# Large ribosomal subunit protein eL28 (RPL28) in Homo sapiens (entries 1 to 298 of 1192)

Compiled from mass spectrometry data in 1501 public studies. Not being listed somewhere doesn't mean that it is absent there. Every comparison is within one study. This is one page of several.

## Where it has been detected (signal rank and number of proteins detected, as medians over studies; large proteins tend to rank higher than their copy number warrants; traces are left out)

- VL-17A cells — rank 63 of 6100 (1 study)
- CHME3 cells — rank 54 of 3800 (1 study)
- PSN1 cells — rank 93 of 8900 (1 study)
- imBMEP-A cells — rank 67 of 3500 (1 study)
- LNCaP AI cells — rank 96 of 6700 (1 study)
- hematopoietic stem cells — rank 69 of 3500 (1 study)
- valve interstitial cells — rank 110 of 7600 (1 study)
- SK-MEL-147 cells — rank 120 of 8000 (1 study)
- KCNR cells — rank 140 of 8700 (1 study)
- LPS141 cells — rank 140 of 8200 (1 study)
- trophectoderm-like cells — rank 150 of 8600 (1 study)
- BLM cells — rank 140 of 7700 (1 study)
- Flp-In 293 cells — rank 140 of 7700 (1 study)
- SK-MEL-2 cells — rank 160 of 8000 (1 study)
- KM12SM cells — rank 150 of 6700 (1 study)
- KM12C cells — rank 150 of 6800 (1 study)
- limbal epithelial stem cells — rank 120 of 4100 (1 study)
- skin tumor — rank 160 of 6500 (1 study)
- SCC-25 cells — rank 110 of 3300 (1 study)
- MD55A3 cells — rank 170 of 7700 (1 study)
- telencephalic organoids — rank 150 of 5900 (1 study)
- iPSC-derived endothelial cells — rank 160 of 6700 (1 study)
- HK-2 cells — rank 140 of 4600 (2 studies, 59 to 210)
- A431 cells — rank 160 of 6200 (4 studies, 130 to 450)
- MAST109 cells — rank 190 of 8700 (1 study)
- H9 embryonic stem cells — rank 140 of 4600 (1 study)
- SEM cells — rank 190 of 8100 (1 study)
- lymphoma cell lines — rank 200 of 9100 (1 study)
- pericytes — rank 180 of 6500 (1 study)
- LS180 cells — rank 230 of 11000 (1 study)
- colon cancer cells — rank 180 of 6100 (1 study)
- neural progenitor cells — rank 180 of 6500 (4 studies, 170 to 500)
- HLE-B3 cells — rank 160 of 4600 (1 study)
- HT-1080 cells — rank 160 of 5000 (5 studies, 120 to 800)
- VCaP cells — rank 180 of 6300 (2 studies, 160 to 200)
- gastric cancer cell lines — rank 200 of 7500 (1 study)
- HEK293 Flp-In cells — rank 220 of 8400 (1 study)
- BE(2)-C cells — rank 180 of 5400 (2 studies, 170 to 180)
- microglia — rank 200 of 7200 (1 study)
- HMy2.C1R cells — rank 210 of 7700 (1 study)
- IMR-90 cells — rank 210 of 7500 (1 study)
- H1792 cells — rank 130 of 2900 (1 study)
- SK-MEL-28 cells — rank 210 of 7000 (2 studies, 140 to 280)
- double-positive cells — rank 190 of 5800 (1 study)
- iPSC-derived cardiac cells — rank 210 of 6800 (1 study)
- pluripotent stem cells — rank 190 of 5600 (1 study)
- Huh7 cells (Homo sapiens with MERS coronavirus) — rank 210 of 6900 (1 study)
- melanoma tumor — rank 130 of 2700 (1 study)
- HSC-6 cells — rank 150 of 3200 (1 study)
- DAOY cells — rank 200 of 5900 (2 studies, 160 to 250)
- CD34+ hematopoietic stem/progenitor cells — rank 220 of 7000 (1 study)
- JeKo-1 cells — rank 200 of 5500 (1 study)
- hESC-derived organoids — rank 230 of 7200 (1 study)
- Flp-In T-REx 293 cells — rank 250 of 8300 (1 study)
- BJ-5ta cells — rank 220 of 6400 (1 study)
- HEK293A cells — rank 180 of 4400 (1 study)
- differentiated neural progenitor cells — rank 210 of 5900 (1 study)
- MEG-01 cells — rank 240 of 7300 (2 studies, 200 to 270)
- QH cells — rank 170 of 3500 (1 study)
- kidney endothelial cells — rank 260 of 8500 (1 study)
- CD8+ CAR-T cells — rank 230 of 6400 (1 study)
- neurons — rank 220 of 5800 (1 study)
- Huh7 xenograft tumor (Homo sapiens with Mus musculus) — rank 190 of 4400 (1 study)
- AC16 cells — rank 240 of 6500 (2 studies, 170 to 300)
- 293T cells (Homo sapiens with Severe acute respiratory syndrome coronavirus 2) — rank 260 of 7600 (1 study)
- HPNE cells — rank 210 of 4900 (1 study)
- Mast97 cells — rank 280 of 8700 (1 study)
- RD cells — rank 270 of 7700 (2 studies, 170 to 370)
- WM239A cells — rank 260 of 7200 (1 study)
- nasal epithelium ALI culture (Homo sapiens with Severe acute respiratory syndrome coronavirus 2) — rank 200 of 4300 (1 study)
- NCI-H2030 cells — rank 250 of 6500 (2 studies, 140 to 360)
- OE33 cells — rank 210 of 4600 (2 studies, 160 to 260)
- brain endothelial cells — rank 290 of 8500 (1 study)
- Merkel cell carcinoma xenograft tumor (Homo sapiens with Mus musculus) — rank 320 of 11000 (1 study)
- CD4+ CAR-T cells — rank 230 of 5100 (1 study)
- rectal cancer — rank 200 of 4000 (1 study)
- iPSC-derived midbrain progenitor cells — rank 260 of 6700 (1 study)
- HAP1 cells — rank 270 of 7000 (12 studies, middle half 160 to 450)
- lung endothelial cells — rank 300 of 8500 (1 study)
- hTERT RPE-1 cells — rank 270 of 7100 (3 studies, 250 to 330)
- exocrine pancreas — rank 250 of 5800 (2 studies, 220 to 270)
- A2780 cells — rank 250 of 6100 (4 studies, 150 to 790)
- AGS cells — rank 240 of 5300 (3 studies, 190 to 270)
- SCC61 cells — rank 190 of 3300 (1 study)
- mobilized peripheral blood CD34+ cells — rank 300 of 8300 (1 study)
- blood outgrowth endothelial cells — rank 300 of 8300 (1 study)
- iPSC-derived cardiomyocyte differentiation culture — rank 220 of 4400 (1 study)
- T cells — rank 210 of 4000 (7 studies, 140 to 800)
- A549 cells (Homo sapiens with Influenza A virus) — rank 280 of 7100 (4 studies, 220 to 470)
- SH-SY5Y cells — rank 290 of 7300 (14 studies, middle half 200 to 330)
- Huh7 cells (Homo sapiens with SARS coronavirus) — rank 280 of 6500 (1 study)
- nasal epithelium ALI culture — rank 230 of 4300 (1 study)
- H441 cells — rank 300 of 7600 (3 studies, 210 to 1400)
- leukemic stem/progenitor cells — rank 320 of 7800 (1 study)
- bronchial epithelial cells — rank 220 of 3700 (3 studies, 180 to 660)
- NBL-S cells — rank 220 of 3900 (1 study)
- SUM159PT cells — rank 270 of 5600 (6 studies, 87 to 710)
- low-grade serous ovarian carcinoma cell lines — rank 270 of 5500 (1 study)
- MV4-11 cells — rank 300 of 6700 (5 studies, 72 to 410)
- RMG-1 cells — rank 190 of 2500 (1 study)
- MCF7 and T47D cells — rank 320 of 7400 (1 study)
- MFM223 and MDA-MB-231 cells — rank 310 of 6900 (1 study)
- liver endothelial cells — rank 340 of 8400 (1 study)
- MOLM-13 cells — rank 330 of 7600 (2 studies, 260 to 390)
- CuFi-5 cells — rank 230 of 3700 (1 study)
- SD-1 cells — rank 280 of 5700 (1 study)
- RCC4 cells — rank 300 of 6300 (1 study)
- pericytes (Homo sapiens with Human immunodeficiency virus 1 with Severe acute respiratory syndrome coronavirus 2) — rank 310 of 6500 (1 study)
- SK-N-BE(2)-C cells — rank 260 of 4700 (1 study)
- KM12 cells — rank 280 of 5500 (2 studies, 250 to 310)
- MDA-MB-415 cells — rank 240 of 4000 (1 study)
- pericytes (Homo sapiens with Severe acute respiratory syndrome coronavirus 2) — rank 310 of 6500 (1 study)
- Jurkat cells — rank 270 of 5000 (20 studies, middle half 160 to 480)
- triple-negative breast cancer cells — rank 180 of 2300 (1 study)
- intermediate monocytes — rank 250 of 4100 (1 study)
- ChiPS4 cells — rank 240 of 3900 (1 study)
- iPSC-derived neurons — rank 320 of 6800 (6 studies, 230 to 1800)
- LP-1 cells — rank 350 of 8100 (1 study)
- NCI-H1975 cells — rank 290 of 5500 (2 studies, 150 to 430)
- aortic endothelial cells — rank 310 of 6100 (2 studies, 280 to 340)
- olfactory neuroepithelial cells — rank 210 of 2900 (1 study)
- SK-N-SH cells (Homo sapiens with Japanese encephalitis virus) — rank 220 of 3200 (1 study)
- Ishikawa cells — rank 290 of 5400 (2 studies, 200 to 380)
- SiHa cells (Homo sapiens with Human papillomavirus type 16) — rank 250 of 3900 (1 study)
- U-937 cells — rank 290 of 5400 (6 studies, 120 to 500)
- BEAS-2B cells — rank 200 of 2500 (3 studies, 130 to 470)
- SK-N-SH cells (Homo sapiens with West Nile virus) — rank 230 of 3200 (1 study)
- ovarian carcinoma — rank 270 of 4400 (1 study)
- 1321N1 cells — rank 420 of 11000 (1 study)
- cancer cell lines — rank 340 of 6900 (2 studies, 67 to 610)
- OECM-1 cells — rank 330 of 6700 (1 study)
- H1299 cells — rank 350 of 7300 (3 studies, 91 to 440)
- KMS-34 cells — rank 280 of 4700 (1 study)
- Calu-3 cells (Homo sapiens with Severe acute respiratory syndrome coronavirus 2) — rank 350 of 7400 (4 studies, 200 to 1500)
- NLF cells — rank 250 of 3600 (1 study)
- Huh7 cells — rank 330 of 6500 (14 studies, middle half 250 to 400)
- CD4+ T cells — rank 300 of 5200 (4 studies, 180 to 670)
- induced hepatocytes — rank 320 of 5900 (1 study)
- prostate cancer organoids — rank 350 of 7100 (1 study)
- THP-1 cells (Homo sapiens with Semliki Forest virus) — rank 290 of 4900 (1 study)
- fibroblasts (Homo sapiens with Human betaherpesvirus 5) — rank 340 of 6900 (1 study)
- 293T cells — rank 310 of 5400 (2 studies, 260 to 360)
- SK-N-SH cells — rank 240 of 3300 (1 study)
- Calu-3 cells — rank 360 of 7400 (2 studies, 340 to 380)
- SK-MEL-239 cells — rank 290 of 4700 (1 study)
- A375 cells — rank 320 of 5600 (16 studies, middle half 230 to 460)
- cultured cancer cells — rank 380 of 8300 (1 study)
- head and neck squamous cell carcinoma tumor — rank 410 of 9200 (1 study)
- HMEC-1 cells — rank 250 of 3300 (1 study)
- mesenchymal stem cells — rank 300 of 4800 (4 studies, 240 to 560)
- OPM-2 cells — rank 390 of 8100 (1 study)
- OCI cells — rank 230 of 2900 (1 study)
- ES-2 cells — rank 300 of 4800 (1 study)
- HT-29 cells — rank 360 of 7100 (6 studies, 190 to 1100)
- SK-HEP-1 cells — rank 260 of 3600 (1 study)
- SKOV3-IP1 cells — rank 340 of 6300 (1 study)
- bone marrow plasma cells — rank 310 of 4900 (2 studies, 230 to 380)
- SW1463 cells — rank 400 of 8600 (1 study)
- medulloblastoma tumor — rank 400 of 8300 (1 study)
- ovarian tumor — rank 380 of 7300 (3 studies, 370 to 580)
- luminal progenitor cells — rank 340 of 5800 (1 study)
- skin organoid epidermis — rank 380 of 7100 (1 study)
- SW480 cells — rank 360 of 6500 (9 studies, middle half 200 to 490)
- MCF10A cells — rank 260 of 3400 (11 studies, middle half 230 to 360)
- cytotrophoblast progenitor cells — rank 240 of 2900 (1 study)
- gingival fibroblasts (Homo sapiens with Human alphaherpesvirus 1) — rank 320 of 5200 (1 study)
- OV81.2 cells — rank 380 of 7200 (1 study)
- SK-N-BE(2) cells — rank 370 of 6600 (2 studies, 110 to 630)
- cardiac endothelial cells — rank 420 of 8400 (1 study)
- HUVEC — rank 360 of 6000 (7 studies, 170 to 1000)
- adipose-derived stem cells — rank 260 of 3100 (1 study)
- astrocytes (Homo sapiens with Severe acute respiratory syndrome coronavirus 2) — rank 340 of 5600 (1 study)
- SNU-423 cells — rank 370 of 6600 (1 study)
- glioma stem cells — rank 390 of 7000 (3 studies, 360 to 560)
- NCI-H23 cells — rank 340 of 5400 (2 studies, 210 to 470)
- HEK293 cells — rank 340 of 5500 (52 studies, middle half 210 to 500)
- induced pluripotent stem cells — rank 390 of 7000 (20 studies, middle half 160 to 860)
- H460 cells — rank 320 of 4800 (2 studies, 300 to 340)
- gingival epithelial cells — rank 160 of 1100 (1 study)
- breast cell lines — rank 230 of 2300 (1 study)
- Huh7 cells (Homo sapiens with Dengue virus) — rank 200 of 1800 (1 study)
- EGI-1 cells — rank 360 of 5800 (1 study)
- 143B cells — rank 320 of 4500 (1 study)
- HMC3 cells — rank 420 of 8100 (2 studies, 220 to 630)
- olfactory mucosa — rank 270 of 3300 (1 study)
- JSQ-3 cells — rank 270 of 3300 (1 study)
- iPSC-derived astrocytes — rank 390 of 6800 (4 studies, 91 to 1000)
- A431/CCKBR cells — rank 280 of 3500 (1 study)
- Huh7 cells (Homo sapiens with Zika virus) — rank 200 of 1800 (1 study)
- MDA-MB-231-LM2 cells — rank 360 of 5600 (1 study)
- OMM2.3 cells — rank 280 of 3300 (1 study)
- NIH:OVCAR-3 cells — rank 340 of 4900 (1 study)
- A549-ACE2 cells (Homo sapiens with Severe acute respiratory syndrome-related coronavirus) — rank 370 of 5700 (1 study)
- HEK293T cells — rank 350 of 5300 (46 studies, middle half 240 to 600)
- iPSC-derived cardioids — rank 330 of 4600 (1 study)
- EOL-1 cells — rank 370 of 5900 (1 study)
- Expi293F cells — rank 290 of 3400 (1 study)
- B-ALL cells — rank 210 of 1800 (1 study)
- Ramos cells — rank 330 of 4500 (5 studies, 170 to 580)
- SaOS-2 cells — rank 420 of 7000 (1 study)
- SKM-1 cells — rank 390 of 6000 (1 study)
- naive B cells — rank 290 of 3300 (2 studies, 170 to 400)
- MelJuSo cells — rank 360 of 5000 (2 studies, 300 to 410)
- spleen — rank 280 of 3200 (1 study)
- liver sinusoidal endothelial cells — rank 420 of 6800 (1 study)
- SW1990 cells — rank 420 of 7000 (1 study)
- WM-266-4 cells — rank 250 of 2500 (1 study)
- MUTZ-3 cells — rank 330 of 4200 (1 study)
- LS174T cells — rank 350 of 4700 (2 studies, 100 to 600)
- NT2-D1 cells — rank 350 of 4800 (1 study)
- T-ALL cells — rank 350 of 4800 (2 studies, 340 to 360)
- KM12L4a cells — rank 380 of 5600 (1 study)
- astrocytes (Homo sapiens with Human immunodeficiency virus 1 with Severe acute respiratory syndrome coronavirus 2) — rank 380 of 5600 (1 study)
- cholangiocytes — rank 450 of 7500 (1 study)
- intestinal organoid monolayers (Homo sapiens with microbial community) — rank 410 of 6300 (1 study)
- distal colon — rank 210 of 1600 (1 study)
- OVCAR-3 cells — rank 450 of 7300 (3 studies, 290 to 510)
- colon — rank 310 of 3500 (10 studies, middle half 210 to 690)
- HSMM-C3 cells — rank 340 of 4100 (1 study)
- RKO cells — rank 380 of 5200 (9 studies, middle half 230 to 460)
- stratum corneum — rank 320 of 3500 (1 study)
- LUHMES cells — rank 370 of 4700 (2 studies, 300 to 440)
- LGG275 astrocytoma cells — rank 390 of 5300 (1 study)
- HEL92.1.7 cells — rank 410 of 5800 (1 study)
- metastatic pancreatic ductal adenocarcinoma tumor — rank 450 of 7000 (1 study)
- SK-BR-3 cells — rank 400 of 5600 (3 studies, 350 to 490)
- fibroblasts — rank 410 of 5700 (6 studies, 250 to 1400)
- A549 cells — rank 420 of 6200 (32 studies, middle half 230 to 660)
- Huh7 cells (Homo sapiens with Severe acute respiratory syndrome coronavirus 2) — rank 410 of 5900 (2 studies, 320 to 510)
- iPSC-derived dopaminergic neurons — rank 510 of 8800 (1 study)
- DLD-1 cells — rank 330 of 3800 (9 studies, middle half 300 to 580)
- umbilical vein endothelial cells — rank 350 of 4100 (6 studies, 110 to 1000)
- exocrine pancreas parenchyma — rank 270 of 2500 (1 study)
- OCI-AML2 cells — rank 430 of 6100 (1 study)
- proximal colon — rank 220 of 1600 (1 study)
- OV231 cells — rank 470 of 7200 (1 study)
- AMO-1 cells — rank 350 of 3900 (2 studies, 100 to 590)
- IGROV1 cells — rank 400 of 5200 (1 study)
- hTERT-BJ-5ta fibroblasts — rank 270 of 2300 (1 study)
- mammary xenograft tumor (Homo sapiens with Mus musculus) — rank 500 of 8100 (1 study)
- testicular peritubular cells — rank 280 of 2600 (2 studies, 220 to 350)
- articular chondrocytes — rank 350 of 4000 (2 studies, 240 to 470)
- H1944 cells — rank 290 of 2700 (1 study)
- SIG-M5 cells — rank 430 of 5800 (1 study)
- AML cells — rank 430 of 5800 (4 studies, 270 to 880)
- OCI-AML5 cells — rank 430 of 5900 (1 study)
- PEO1 cells — rank 450 of 6300 (1 study)
- bone marrow — rank 350 of 3800 (2 studies, 220 to 480)
- HCT116 cells — rank 400 of 5100 (34 studies, middle half 220 to 520)
- H226 cells — rank 320 of 3100 (1 study)
- myoblasts (Homo sapiens with Zika virus) — rank 330 of 3300 (1 study)
- HepG2 cells — rank 440 of 5800 (21 studies, middle half 220 to 900)
- SET-2 cells — rank 440 of 5900 (1 study)
- MM.1S cells — rank 430 of 5600 (8 studies, middle half 310 to 550)
- Ewing sarcoma cells — rank 490 of 7300 (1 study)
- tumor pericytes — rank 430 of 5600 (1 study)
- K562 cells — rank 450 of 6000 (22 studies, middle half 190 to 960)
- T24 cells — rank 380 of 4400 (4 studies, 180 to 640)
- blastocyst — rank 440 of 5800 (1 study)
- intrahepatic cholangiocarcinoma cell lines — rank 300 of 2700 (1 study)
- endothelial colony forming cells — rank 530 of 8300 (1 study)
- UT-7 cells — rank 450 of 5900 (1 study)
- prostate cancer cells — rank 400 of 4500 (4 studies, 100 to 1300)
- LS1034 cells — rank 520 of 7900 (1 study)
- brain organoids (Homo sapiens with Oropouche virus) — rank 430 of 5200 (1 study)
- A549-ACE2 cells — rank 450 of 5700 (3 studies, 340 to 1200)
- MIA PaCa-2 cells — rank 420 of 5100 (13 studies, middle half 250 to 640)
- ME-1 cells — rank 450 of 5800 (1 study)
- TIG-3 cells — rank 480 of 6700 (1 study)
- SW620 cells — rank 420 of 5000 (6 studies, 170 to 720)
- activated CD4+ T cells — rank 350 of 3400 (1 study)
- N/TERT-1 keratinocytes — rank 500 of 6900 (1 study)
- embryo — rank 210 of 1200 (1 study)
- HepaRG cells — rank 280 of 2200 (3 studies, 220 to 600)
- placental villi — rank 340 of 3200 (1 study)
- myotubes — rank 300 of 2500 (3 studies, 270 to 400)
- MDA-MB-231 cells — rank 390 of 4200 (39 studies, middle half 290 to 590)
- RH36 cells — rank 390 of 4300 (1 study)
- Purkinje cells — rank 350 of 3400 (1 study)
- MCF7-TR cells — rank 220 of 1300 (1 study)
- myoblasts — rank 310 of 2700 (2 studies, 310 to 320)
- MDA-MB-468 cells — rank 450 of 5600 (5 studies, 240 to 1400)
- JHOC-5 cells — rank 500 of 6900 (2 studies, 430 to 570)
- naive T cells — rank 450 of 5400 (1 study)
- embryonic stem cells — rank 510 of 7100 (6 studies, 380 to 1500)
- H1688 cells — rank 280 of 2200 (1 study)
- OKF6/TERT1 cells — rank 400 of 4100 (1 study)
- A549 cells (Homo sapiens with Simian adenovirus Y25 with Severe acute respiratory syndrome coronavirus 2) — rank 490 of 6400 (1 study)
- DU145 cells — rank 490 of 6200 (2 studies, 360 to 610)
- PL-21 cells — rank 470 of 5700 (1 study)
- cancer-associated fibroblasts — rank 510 of 6700 (2 studies, 390 to 620)
- SNU-C5 cells (Homo sapiens with Escherichia coli) — rank 590 of 9100 (1 study)
- KG-1 cells — rank 480 of 6000 (1 study)
- KG-1a cells — rank 480 of 6000 (1 study)
- ascending colon — rank 300 of 2300 (1 study)
- stem cell-derived islets — rank 440 of 4700 (1 study)
- PLB-985 cells — rank 490 of 5900 (1 study)
- PC-3 cells — rank 510 of 6400 (9 studies, middle half 380 to 700)